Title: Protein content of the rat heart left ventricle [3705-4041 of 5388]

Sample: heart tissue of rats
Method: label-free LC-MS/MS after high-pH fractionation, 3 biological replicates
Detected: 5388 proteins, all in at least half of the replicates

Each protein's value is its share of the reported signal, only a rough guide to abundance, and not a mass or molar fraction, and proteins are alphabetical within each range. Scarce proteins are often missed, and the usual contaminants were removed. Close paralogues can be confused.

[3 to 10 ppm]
gene,protein id,name
"""SEPT4""",ENSRNOP00000010491,septin 3
Abcb6,O70595,ATP-binding cassette sub-family B member 6
Abhd6,Q5XI64,Monoacylglycerol lipase ABHD6
Acbd6,Q5RJK8,Acyl-CoA-binding domain-containing protein 6
Acp2,ENSRNOP00000018620,"acid phosphatase 2, lysosomal"
Acss3,ENSRNOP00000062459,acyl-CoA synthetase short-chain family member 3
Adar,ENSRNOP00000028181,"adenosine deaminase, RNA-specific"
Adck5,ENSRNOP00000048745,aarF domain containing kinase 5
Adgrl2,ENSRNOP00000042136,latrophilin 2
Afap1l2,ENSRNOP00000064164,actin filament associated protein 1-like 2
Agpat4,Q924S1,1-acyl-sn-glycerol-3-phosphate acyltransferase delta
Agps,ENSRNOP00000002111,alkylglycerone phosphate synthase
Ahsp,ENSRNOP00000027297,alpha hemoglobin stabilizing protein
Alkbh7,ENSRNOP00000065514,"alkB, alkylation repair homolog 7 (E. coli)"
Ankrd13a,ENSRNOP00000001595,ankyrin repeat domain 13a
Araf,P14056,Serine/threonine-protein kinase A-Raf
Arhgap21,ENSRNOP00000060787,Rho GTPase activating protein 21
Arhgef2,Q5FVC2,Rho guanine nucleotide exchange factor 2
Arhgef37,ENSRNOP00000037964,Rho guanine nucleotide exchange factor (GEF) 37
Arl15,ENSRNOP00000014761,ADP-ribosylation factor-like 15
Arl6ip1,ENSRNOP00000024648,ADP-ribosylation factor-like 6 interacting protein 1
Arl8a,ENSRNOP00000008163,ADP-ribosylation factor-like 8A
Armcx3,Q5XID7,Armadillo repeat-containing X-linked protein 3
Art4,ENSRNOP00000007485,ADP-ribosyltransferase 4
Arvcf,ENSRNOP00000047113,armadillo repeat gene deleted in velo-cardio-facial syndrome
Ascc1,ENSRNOP00000000701,activating signal cointegrator 1 complex subunit 1
Atg5,ENSRNOP00000053910,autophagy related 5
Atp2a3,ENSRNOP00000060212,"ATPase, Ca++ transporting, ubiquitous"
Aup1,ENSRNOP00000010602,ancient ubiquitous protein 1
Bcas3,ENSRNOP00000004657,breast carcinoma amplified sequence 3
Bccip,ENSRNOP00000024355,BRCA2 and CDKN1A interacting protein
Bin1,O08839,Myc box-dependent-interacting protein 1
Brd3,ENSRNOP00000059977,bromodomain containing 3
C1qb,ENSRNOP00000017060,"complement component 1, q subcomponent, B chain"
C1s,ENSRNOP00000016330,"complement component 1, s subcomponent"
Cadps,ENSRNOP00000012153,Ca++-dependent secretion activator
Card6,ENSRNOP00000032723,"caspase recruitment domain family, member 6"
Ccdc124,ENSRNOP00000025626,coiled-coil domain containing 124
Ccdc167,ENSRNOP00000000639,coiled-coil domain containing 167
Cdc16,ENSRNOP00000023736,cell division cycle 16
Cdc23,ENSRNOP00000035675,cell division cycle 23
Cdc34,ENSRNOP00000011023,cell division cycle 34
Cdc73,ENSRNOP00000004495,cell division cycle 73
Cers2,ENSRNOP00000028699,ceramide synthase 2
Chmp2b,ENSRNOP00000000904,charged multivesicular body protein 2B
Chmp6,ENSRNOP00000005379,charged multivesicular body protein 6
Chmp7,ENSRNOP00000023318,charged multivesicular body protein 7
Chrm2,P10980,Muscarinic acetylcholine receptor M2
Cnn1,ENSRNOP00000029782,"calponin 1, basic, smooth muscle"
Cnn2,ENSRNOP00000063042,calponin 2
Cntnap1,P97846,Contactin-associated protein 1
Commd4,ENSRNOP00000061735,COMM domain containing 4
Commd7,ENSRNOP00000014038,COMM domain containing 7
Commd8,ENSRNOP00000056274,COMM domain containing 8
Comtd1,ENSRNOP00000018897,catechol-O-methyltransferase domain containing 1
Cops7b,ENSRNOP00000025411,COP9 signalosome subunit 7B
Copz2,ENSRNOP00000052330,"coatomer protein complex, subunit zeta 2"
Coq2,ENSRNOP00000002987,coenzyme Q2 4-hydroxybenzoate polyprenyltransferase
Cpe,ENSRNOP00000061172,carboxypeptidase E
Cstf2,ENSRNOP00000066513,"cleavage stimulation factor, 3 pre-RNA subunit 2"
Cwf19l1,ENSRNOP00000017202,"CWF19-like 1, cell cycle control (S. pombe)"
Dcaf6,ENSRNOP00000004199,DDB1 and CUL4 associated factor 6
Ddx3x,ENSRNOP00000029702,"DEAD (Asp-Glu-Ala-Asp) box helicase 3, X-linked"
Degs1,Q5XIF5,Sphingolipid delta(4)-desaturase DES1
Dennd5a,G3V7Q0,DENN domain-containing protein 5A
Dis3,ENSRNOP00000029411,DIS3 exosome endoribonuclease and 3-5 exoribonuclease
Dlgap4,ENSRNOP00000034166,"discs, large (Drosophila) homolog-associated protein 4"
Dnajb1,ENSRNOP00000032313,"DnaJ (Hsp40) homolog, subfamily B, member 1"
Dnph1,O35820,5-hydroxymethyl-dUMP N-hydrolase
Dohh,ENSRNOP00000005640,deoxyhypusine hydroxylase/monooxygenase
Dpt,ENSRNOP00000068106,dermatopontin
Dpy19l1,D4AD75,Protein C-mannosyl-transferase DPY19L1
Dtd1,ENSRNOP00000012510,D-tyrosyl-tRNA deacylase 1
Dtx3l,ENSRNOP00000034974,"deltex 3 like, E3 ubiquitin ligase"
Ears2,ENSRNOP00000066961,"glutamyl-tRNA synthetase 2, mitochondrial"
Eif2c1,ENSRNOP00000036978,argonaute RISC catalytic component 1
Eif2d,Q5PPG7,Eukaryotic translation initiation factor 2D
Emb,ENSRNOP00000015306,embigin
Enpp4,ENSRNOP00000050116,ectonucleotide pyrophosphatase/phosphodiesterase 4
ENSRNOG00000002130,ENSRNOP00000048378,Uncharacterized protein
ENSRNOG00000026887,ENSRNOP00000049662,Uncharacterized protein
ENSRNOG00000048425,ENSRNOP00000066421,uncharacterized LOC691828
ENSRNOG00000049614,ENSRNOP00000064110,inter-alpha (globulin) inhibitor H5
ENSRNOG00000050387,ENSRNOP00000066765,"similar to guanylate binding protein family, member 6"
ENSRNOG00000050560,ENSRNOP00000067287,polymerase (RNA) II (DNA directed) polypeptide I
ENSRNOG00000050730,ENSRNOP00000046966,Uncharacterized protein
Entpd5,ENSRNOP00000041026,ectonucleoside triphosphate diphosphohydrolase 5
Erbin,ENSRNOP00000066263,erbb2 interacting protein
Esrra,ENSRNOP00000028697,"estrogen related receptor, alpha"
Exoc6,ENSRNOP00000051630,exocyst complex component 6
Exosc10,D4A1X2,Exosome complex component 10
F10,ENSRNOP00000026677,coagulation factor X
F11r,ENSRNOP00000006141,F11 receptor
Fam63b,ENSRNOP00000020088,"family with sequence similarity 63, member B"
Fbln2,ENSRNOP00000009696,fibulin 2
Fbxo22,ENSRNOP00000020309,F-box protein 22
Fbxo3,D4ABP9,F-box only protein 3
Fbxo7,Q68FS3,F-box only protein 7
Fcgrt,ENSRNOP00000027944,"Fc fragment of IgG, receptor, transporter, alpha"
Fcna,ENSRNOP00000023022,ficolin A
Fitm1,ENSRNOP00000025725,fat storage-inducing transmembrane protein 1
Flii,ENSRNOP00000006753,flightless I homolog (Drosophila)
Fmr1,ENSRNOP00000016227,fragile X mental retardation 1
Gab1,ENSRNOP00000024390,GRB2-associated binding protein 1
Gabpa,ENSRNOP00000002115,"GA binding protein transcription factor, alpha subunit"
Galnt2,ENSRNOP00000062956,polypeptide N-acetylgalactosaminyltransferase 2
Gar1,ENSRNOP00000013149,GAR1 ribonucleoprotein
Gde1,ENSRNOP00000064735,glycerophosphodiester phosphodiesterase 1
Gfod1,ENSRNOP00000018739,glucose-fructose oxidoreductase domain containing 1
Gfpt1,ENSRNOP00000025070,glutamine fructose-6-phosphate transaminase 1
Gid8,ENSRNOP00000013609,GID complex subunit 8
Gimap1,ENSRNOP00000055930,"GTPase, IMAP family member 1"
GLTP,B0BNM9,Glycolipid transfer protein
Gmfg,ENSRNOP00000026891,"glia maturation factor, gamma"
Gnb5,ENSRNOP00000066690,"guanine nucleotide binding protein (G protein), beta 5"
Gng10,ENSRNOP00000020707,"guanine nucleotide binding protein (G protein), gamma 10"
Gng2,ENSRNOP00000066927,"guanine nucleotide binding protein (G protein), gamma 2"
Gnpat,Q9ES71,Dihydroxyacetone phosphate acyltransferase
Gnpda2,ENSRNOP00000002992,glucosamine-6-phosphate deaminase 2
Golph3,ENSRNOP00000017276,golgi phosphoprotein 3 (coat-protein)
Gosr1,ENSRNOP00000068434,golgi SNAP receptor complex member 1
Gpc6,ENSRNOP00000068304,similar to Glypican-6 precursor
Gramd4,ENSRNOP00000045239,GRAM domain containing 4
Grwd1,ENSRNOP00000053027,glutamate-rich WD repeat containing 1
Gtpbp6,ENSRNOP00000059157,GTP binding protein 6 (putative)
H1fx,ENSRNOP00000032882,"H1 histone family, member X"
Habp4,A1L1K8,Intracellular hyaluronan-binding protein 4
Hacl1,Q8CHM7,2-hydroxyacyl-CoA lyase 1
Hat1,Q5M939,Histone acetyltransferase type B catalytic subunit
Hdac1,Q4QQW4,Histone deacetylase 1
Hectd4,ENSRNOP00000001826,HECT domain containing E3 ubiquitin protein ligase 4
Hif1an,ENSRNOP00000019070,"hypoxia-inducible factor 1, alpha subunit inhibitor"
Hmgcs2,P22791,"Hydroxymethylglutaryl-CoA synthase, mitochondrial"
Hoga1,ENSRNOP00000047674,4-hydroxy-2-oxoglutarate aldolase 1
Icoslg,ENSRNOP00000031382,inducible T-cell co-stimulator ligand
Ifit1bl,ENSRNOP00000067979,interferon-induced protein with tetratricopeptide repeats 1-like B
Ifit3,ENSRNOP00000033267,interferon-induced protein with tetratricopeptide repeats 3
Igfbp5,P24594,Insulin-like growth factor-binding protein 5
Ighmbp2,ENSRNOP00000018487,immunoglobulin mu binding protein 2
Ikbkb,ENSRNOP00000025851,"inhibitor of kappa light polypeptide gene enhancer in B-cells, kinase beta"
Ikbkg,ENSRNOP00000053114,"inhibitor of kappa light polypeptide gene enhancer in B-cells, kinase gamma"
Inpp4a,ENSRNOP00000024330,"inositol polyphosphate-4-phosphatase, type I"
Inpp5f,ENSRNOP00000027630,inositol polyphosphate-5-phosphatase F
Inpp5k,ENSRNOP00000043157,inositol polyphosphate-5-phosphatase K
Ints1,ENSRNOP00000057113,integrator complex subunit 1
Irf2bp1,ENSRNOP00000019075,interferon regulatory factor 2 binding protein 1
Irf2bpl,ENSRNOP00000064525,interferon regulatory factor 2 binding protein-like
Irgm,Q6AYC2,Immunity-related GTPase family M protein
Irgq,ENSRNOP00000064929,"immunity-related GTPase family, Q"
Itm2c,Q5PQL7,Integral membrane protein 2C
Kcnj5,P48548,G protein-activated inward rectifier potassium channel 4
Kif21a,ENSRNOP00000031911,kinesin family member 21A
Kpna6,ENSRNOP00000000139,karyopherin alpha 6 (importin alpha 7)
Larp4b,ENSRNOP00000055347,"La ribonucleoprotein domain family, member 4B"
Lepre1,ENSRNOP00000010395,leucine proline-enriched proteoglycan (leprecan) 1
Lifr,ENSRNOP00000016036,leukemia inhibitory factor receptor alpha
Lims2,ENSRNOP00000057770,LIM and senescent cell antigen like domains 2
Lmf2,ENSRNOP00000051363,lipase maturation factor 2
Lmod2,ENSRNOP00000067847,leiomodin 2 (cardiac)
LOC291543,ENSRNOP00000039874,similar to glyceraldehyde-3-phosphate dehydrogenase
LOC691083,ENSRNOP00000017952,hypothetical protein LOC691083
Lrrc40,ENSRNOP00000015434,leucine rich repeat containing 40
Lrrc8a,Q4V8I7,Volume-regulated anion channel subunit LRRC8A
Lsm1,ENSRNOP00000020721,"LSM1, U6 small nuclear RNA associated"
Lsm14b,ENSRNOP00000051934,"LSM14B, SCD6 homolog B (S. cerevisiae)"
Luzp1,ENSRNOP00000016514,leucine zipper protein 1
Maea,ENSRNOP00000007181,macrophage erythroblast attacher
Man2a2,ENSRNOP00000016281,"mannosidase, alpha, class 2A, member 2"
Marcksl1,Q9EPH2,MARCKS-related protein
Masp1,ENSRNOP00000002512,mannan-binding lectin serine peptidase 1
Masp2,ENSRNOP00000016317,mannan-binding lectin serine peptidase 2
Mcrip1,ENSRNOP00000051843,"family with sequence similarity 195, member B"
Mcrip2,ENSRNOP00000027169,"family with sequence similarity 195, member A"
Mcur1,ENSRNOP00000024206,mitochondrial calcium uniporter regulator 1
Mfap2,ENSRNOP00000010993,microfibrillar-associated protein 2
Mien1,ENSRNOP00000009485,migration and invasion enhancer 1
Mios,ENSRNOP00000010952,"missing oocyte, meiosis regulator, homolog (Drosophila)"
Mknk1,ENSRNOP00000061535,MAP kinase-interacting serine/threonine kinase 1
Mrps12,ENSRNOP00000027029,mitochondrial ribosomal protein S12
Mrps28,ENSRNOP00000042427,mitochondrial ribosomal protein S28
Mthfs,ENSRNOP00000017879,"5,10-methenyltetrahydrofolate synthetase (5-formyltetrahydrofolate cyclo-ligase)"
Mtif3,ENSRNOP00000066295,mitochondrial translational initiation factor 3
Mtmr9,ENSRNOP00000015452,myotubularin related protein 9
Mtus2,ENSRNOP00000060535,microtubule associated tumor suppressor candidate 2
Mx2,ENSRNOP00000002695,myxovirus (influenza virus) resistance 2
Naa30,ENSRNOP00000020074,"N(alpha)-acetyltransferase 30, NatC catalytic subunit"
Nbeal1,ENSRNOP00000023678,neurobeachin-like 1
Ncs1,ENSRNOP00000011648,neuronal calcium sensor 1
Ncstn,Q8CGU6,Nicastrin
Nes,ENSRNOP00000025314,nestin
Nf1x,ENSRNOP00000034591,nuclear factor I/X (CCAAT-binding transcription factor)
Nhlrc1,Q6IMG5,E3 ubiquitin-protein ligase NHLRC1
Nhp2,ENSRNOP00000005688,H/ACA ribonucleoprotein complex subunit 2-like
Nmd3,ENSRNOP00000012417,NMD3 ribosome export adaptor
Nr3c1,ENSRNOP00000019409,"nuclear receptor subfamily 3, group C, member 1"
Numb,ENSRNOP00000048410,numb gene homolog (Drosophila)
Nup107,ENSRNOP00000009203,nucleoporin 107
Nup37,ENSRNOP00000006760,nucleoporin 37
Nxn,ENSRNOP00000047264,nucleoredoxin
Otulin,ENSRNOP00000016111,OTU deubiquitinase with linear linkage specificity
Ovca2,ENSRNOP00000004150,ovarian tumor suppressor candidate 2
Paf1,Q4V886,RNA polymerase II-associated factor 1 homolog
Parp12,ENSRNOP00000011481,"poly (ADP-ribose) polymerase family, member 12"
Pcdh7,ENSRNOP00000045705,protocadherin 7
Pddc1,ENSRNOP00000065958,Parkinson disease 7 domain containing 1
Pde4a,ENSRNOP00000057815,"phosphodiesterase 4A, cAMP-specific"
Pdia5,Q5I0H9,Protein disulfide-isomerase A5
Pdlim7,ENSRNOP00000018899,PDZ and LIM domain 7
Pex11b,ENSRNOP00000028811,peroxisomal biogenesis factor 11 beta
Pfdn4,ENSRNOP00000064706,prefoldin subunit 4
Pggt1b,P53610,Geranylgeranyl transferase type-1 subunit beta
Pgs1,ENSRNOP00000004007,phosphatidylglycerophosphate synthase 1
Pigk,ENSRNOP00000014725,"phosphatidylinositol glycan anchor biosynthesis, class K"
Pik3c3,ENSRNOP00000060791,"phosphatidylinositol 3-kinase, catalytic subunit type 3"
Plbd2,ENSRNOP00000001872,phospholipase B domain containing 2
Plrg1,Q9WUC8,Pleiotropic regulator 1
Plxna4,ENSRNOP00000017537,"plexin A4, A"
Plxnb1,ENSRNOP00000048230,plexin B1
Pm20d1,ENSRNOP00000009838,peptidase M20 domain containing 1
Poldip3,ENSRNOP00000052842,"polymerase (DNA-directed), delta interacting protein 3"
Polr2d,ENSRNOP00000021738,polymerase (RNA) II (DNA directed) polypeptide D
Ppbp,ENSRNOP00000003794,pro-platelet basic protein (chemokine (C-X-C motif) ligand 7)
Ppl,ENSRNOP00000004026,periplakin
Ppm1e,Q80Z30,Protein phosphatase 1E
Ppp1r14b,ENSRNOP00000040750,"protein phosphatase 1, regulatory (inhibitor) subunit 14B"
Pros1,ENSRNOP00000064737,protein S (alpha)
Prpf3,ENSRNOP00000060155,pre-mRNA processing factor 3
Prpf4,ENSRNOP00000019910,pre-mRNA processing factor 4
Psmb8,ENSRNOP00000000528,"proteasome (prosome, macropain) subunit, beta type, 8"
Psph,Q5M819,Phosphoserine phosphatase
Ptar1,ENSRNOP00000051656,protein prenyltransferase alpha subunit repeat containing 1
Ptdss2,B2GV22,Phosphatidylserine synthase 2
Ptgs1,ENSRNOP00000010218,prostaglandin-endoperoxide synthase 1
Rab28,ENSRNOP00000050260,"RAB28, member RAS oncogene family"
Rab31,ENSRNOP00000063486,"RAB31, member RAS oncogene family"
Rab4b,P51146,Ras-related protein Rab-4B
Rab8b,P70550,Ras-related protein Rab-8B
Rasa3,ENSRNOP00000061587,RAS p21 protein activator 3
Raver1,Q5XI28,Ribonucleoprotein PTB-binding 1
Rbck1,ENSRNOP00000047637,RanBP-type and C3HC4-type zinc finger containing 1
Rbm12,ENSRNOP00000043185,RNA binding motif protein 12
Rbm15,ENSRNOP00000064073,RNA binding motif protein 15
Rbm17,ENSRNOP00000025550,RNA binding motif protein 17
Rcc1,ENSRNOP00000066003,regulator of chromosome condensation 1
Rcc1l,ENSRNOP00000002032,Williams-Beuren syndrome chromosome region 16
RGD1561744,ENSRNOP00000059538,translocase of inner mitochondrial membrane 17 homolog B (yeast)
RGD1564804,ENSRNOP00000009044,similar to chromosome 1 open reading frame 50
RGD1566265,ENSRNOP00000003188,similar to RIKEN cDNA 2610002M06
Rgl2,ENSRNOP00000000554,ral guanine nucleotide dissociation stimulator-like 2
Rmnd1,ENSRNOP00000057484,required for meiotic nuclear division 1 homolog (S. cerevisiae)
Rnf213,ENSRNOP00000049006,ring finger protein 213
Rpa1,ENSRNOP00000004229,replication protein A1
Rwdd4,Q569B7,RWD domain-containing protein 4
Sap30bp,ENSRNOP00000007362,SAP30 binding protein
Sarm1,D3ZUM2,NAD(+) hydrolase SARM1
Scn4b,Q7M730,Sodium channel regulatory subunit beta-4
Sdf2l1,ENSRNOP00000002540,stromal cell-derived factor 2-like 1
Sdhaf1,B0K036,"Succinate dehydrogenase assembly factor 1, mitochondrial"
Sdhaf4,ENSRNOP00000030072,hypothetical protein LOC685888
Sel1l,ENSRNOP00000043232,sel-1 suppressor of lin-12-like (C. elegans)
Sephs2,ENSRNOP00000066126,selenophosphate synthetase 2
Setd7,ENSRNOP00000017736,SET domain containing (lysine methyltransferase) 7
Sf3b5,ENSRNOP00000019994,"splicing factor 3b, subunit 5"
Sike1,Q5FWT9,Suppressor of IKBKE 1
Sil1,Q6P6S4,Nucleotide exchange factor SIL1
Slc25a1,ENSRNOP00000000306,"solute carrier family 25 (mitochondrial carrier, citrate transporter), member 1"
Slc25a29,ENSRNOP00000005753,"solute carrier family 25 (mitochondrial carnitine/acylcarnitine carrier), member 29"
Smad4,ENSRNOP00000021113,SMAD family member 4
Smarca5,ENSRNOP00000024568,"SWI/SNF related, matrix associated, actin dependent regulator of chromatin, subfamily a, member 5"
Smchd1,ENSRNOP00000019359,structural maintenance of chromosomes flexible hinge domain containing 1
Smpdl3b,ENSRNOP00000062762,"sphingomyelin phosphodiesterase, acid-like 3B"
Snrpb2,ENSRNOP00000006900,small nuclear ribonucleoprotein polypeptide B
Snw1,ENSRNOP00000054619,SNW domain containing 1
Snx7,ENSRNOP00000022947,sorting nexin 7
Spcs3,ENSRNOP00000062708,signal peptidase complex subunit 3 homolog (S. cerevisiae)
Sphk2,ENSRNOP00000028549,sphingosine kinase 2
Sra1,ENSRNOP00000024671,steroid receptor RNA activator 1
Srp19,ENSRNOP00000027418,signal recognition particle 19
Srp9,ENSRNOP00000004297,signal recognition particle 9
Srrm1,ENSRNOP00000052955,serine/arginine repetitive matrix 1
St3gal5,Q68G12,"Lactosylceramide alpha-2,3-sialyltransferase"
Stk11,D4AE59,Serine/threonine-protein kinase STK11
Stk3,ENSRNOP00000062778,serine/threonine kinase 3
Stx18,ENSRNOP00000008410,syntaxin 18
Supt6h,ENSRNOP00000016759,suppressor of Ty 6 homolog (S. cerevisiae)
Synrg,ENSRNOP00000052759,"synergin, gamma"
Tab1,ENSRNOP00000059322,TGF-beta activated kinase 1/MAP3K7 binding protein 1
Tacc1,ENSRNOP00000030626,"transforming, acidic coiled-coil containing protein 1"
Tbc1d23,ENSRNOP00000002240,"TBC1 domain family, member 23"
Tcn2,ENSRNOP00000005934,transcobalamin 2
Tdrd3,ENSRNOP00000012440,tudor domain containing 3
Thbs1,ENSRNOP00000066041,thrombospondin 1
Thoc6,Q6AY87,THO complex subunit 6 homolog
Tmcc3,ENSRNOP00000010316,transmembrane and coiled-coil domain family 3
Tmem160,ENSRNOP00000020609,transmembrane protein 160
Tmem182,ENSRNOP00000049496,transmembrane protein 182
Tmem2,ENSRNOP00000063313,transmembrane protein 2
Tmem245,ENSRNOP00000063739,transmembrane protein 245
Tmf1,ENSRNOP00000059239,TATA element modulatory factor 1
Tp53i11,ENSRNOP00000053834,tumor protein p53 inducible protein 11
Tpk1,ENSRNOP00000044768,thiamin pyrophosphokinase 1
Trak2,Q8R2H7,Trafficking kinesin-binding protein 2
Trappc1,Q2KMM2,Trafficking protein particle complex subunit 1
Trappc13,ENSRNOP00000016439,trafficking protein particle complex 13
Trappc2l,B2RYU6,Trafficking protein particle complex subunit 2-like protein
Trim21,ENSRNOP00000024992,tripartite motif-containing 21
Trim3,ENSRNOP00000024850,tripartite motif-containing 3
Trim47,ENSRNOP00000010887,tripartite motif-containing 47
Trip4,ENSRNOP00000021863,thyroid hormone receptor interactor 4
Tsc1,ENSRNOP00000016904,tuberous sclerosis 1
Tsc2,ENSRNOP00000016221,tuberous sclerosis 2
Tspan9,ENSRNOP00000007328,tetraspanin 9
Ttgn1,P19814,Trans-Golgi network integral membrane protein TGN38
Txlna,ENSRNOP00000064617,taxilin alpha
Txndc15,Q5BJT4,Thioredoxin domain-containing protein 15
Txndc9,ENSRNOP00000025098,thioredoxin domain containing 9
Ube2b,ENSRNOP00000016742,ubiquitin-conjugating enzyme E2B
Ube2f,Q5U203,NEDD8-conjugating enzyme UBE2F
Ubr2,ENSRNOP00000021158,ubiquitin protein ligase E3 component n-recognin 2
Ubtf,P25977,Nucleolar transcription factor 1
Vamp1,Q63666,Vesicle-associated membrane protein 1
Vamp5,ENSRNOP00000016984,vesicle-associated membrane protein 5
Vps37b,ENSRNOP00000001445,vacuolar protein sorting 37 homolog B (S. cerevisiae)
Vps39,ENSRNOP00000011155,vacuolar protein sorting 39 homolog (S. cerevisiae)
Vps41,ENSRNOP00000063448,vacuolar protein sorting 41 homolog (S. cerevisiae)
Vps51,ENSRNOP00000028495,vacuolar protein sorting 51 homolog (S. cerevisiae)
Vta1,ENSRNOP00000061074,vesicle (multivesicular body) trafficking 1
Wbp11,Q5PQQ2,WW domain-binding protein 11
Wdr5,ENSRNOP00000011556,WD repeat domain 5
Wdr81,ENSRNOP00000004365,WD repeat domain 81
Wipi2,Q6AY57,WD repeat domain phosphoinositide-interacting protein 2
Xrcc6,ENSRNOP00000061920,X-ray repair complementing defective repair in Chinese hamster cells 6
Xrn1,ENSRNOP00000014481,5-3 exoribonuclease 1-like
Zc3h7b,ENSRNOP00000026205,zinc finger CCCH-type containing 7B
Zc3hav1,ENSRNOP00000018782,"zinc finger CCCH type, antiviral 1"
Zdhhc5,Q2THW7,Palmitoyltransferase ZDHHC5
Zer1,ENSRNOP00000032154,"zyg-11 related, cell cycle regulator"